comt-4 (Catechol-O-MethylTransferase family), Caenorhabditis elegans

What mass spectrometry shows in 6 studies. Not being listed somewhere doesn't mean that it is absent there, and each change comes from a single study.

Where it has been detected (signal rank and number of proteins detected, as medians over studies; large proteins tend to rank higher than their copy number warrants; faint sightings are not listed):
dauer larva | #2100 of 3100 (1 study)

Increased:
adult day 5 vs adult day 1 [single whole adult Caenorhabditis elegans worms]: quantified only in Day 5 (n=11)
day 5 vs day 1 of adulthood, wild type [whole adult C. elegans worms]: 2.9x (n=4)
daf-2(e1370) vs wild type, both at day 15 of adulthood [whole adult C. elegans worms]: 6.8x (n=4)
vhl-1(ok161) mutant vs wild type [young adult Caenorhabditis elegans worms]: 27x (n=3)

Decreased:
adult day 10 vs adult day 5 [single whole adult Caenorhabditis elegans worms]: 1.8x (n=10)
L3 larvae (exiting dauer) vs dauer larvae [whole daf-2(e1370) mutant Caenorhabditis elegans larvae]: quantified only in dauer (n=3)

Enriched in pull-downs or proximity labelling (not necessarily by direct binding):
DAF-16::TurboID pull-down in daf-2(e1370) vs control line pull-down [streptavidin pull-downs of biotinylated proteins from whole Caenorhabditis elegans animals]: quantified only in DAF-16 daf-2 (n=3)
TurboID::PRG-1 pull-down vs TurboID::PIE-1 3'UTR control [TurboID proximity-labelling pull-downs from adult Caenorhabditis elegans]: 5.5x (n=3)
TurboID::NPP-14 pull-down vs TurboID::PIE-1 3'UTR control [TurboID proximity-labelling pull-downs from adult Caenorhabditis elegans]: 4.5x (n=3)